RPL11B, Large ribosomal subunit protein uL5B in Saccharomyces cerevisiae [Q3E757]

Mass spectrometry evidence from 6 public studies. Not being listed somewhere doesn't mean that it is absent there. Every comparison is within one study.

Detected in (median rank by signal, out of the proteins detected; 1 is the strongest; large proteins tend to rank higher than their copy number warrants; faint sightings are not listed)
- yeast bread (Triticum aestivum with Saccharomyces cerevisiae); #320 of 1400 (1 study)

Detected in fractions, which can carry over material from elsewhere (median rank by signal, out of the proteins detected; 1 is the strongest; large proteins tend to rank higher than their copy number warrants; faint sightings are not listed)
- cultured cells, chromatin; #120 of 4600 (1 study)
- cultured cells, vacuolar membrane; #480 of 2600 (1 study)

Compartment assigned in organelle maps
- ribosome; yeast cells

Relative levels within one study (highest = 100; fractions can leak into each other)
- fractions of cultured cells: 100 kDa filter retentate 100

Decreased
- desiccated and rehydrated soluble fraction vs total lysate [clarified lysate of Saccharomyces cerevisiae BY4742 cells from log-phase culture]: quantified only in total lysate (n=3)